## Gallus gallus AASS (Aminoadipate-semialdehyde synthase)

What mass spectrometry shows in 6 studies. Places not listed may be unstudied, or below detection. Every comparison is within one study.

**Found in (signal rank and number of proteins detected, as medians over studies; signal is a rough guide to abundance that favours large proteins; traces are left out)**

- bursa of Fabricius (Gallus gallus with Reticuloendotheliosis virus): no. 1000 of 5600 (1 study)
- skeletal muscle: no. 630 of 1000 (1 study)
- liver: no. 1300 of 3300 (2 studies, 600 to 2000)
- brain: no. 4100 of 6300 (1 study)

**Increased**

- day 6 vs day 1 of chondrogenic culture — chondrogenic micromass cultures from chicken embryonic limb bud chondroprogenitor cells — 1.7× (n=3)

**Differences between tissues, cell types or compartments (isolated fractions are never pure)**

- migrasomes (trypsin) vs cell body — Gallus gallus embryo cells — 2× higher (n=2)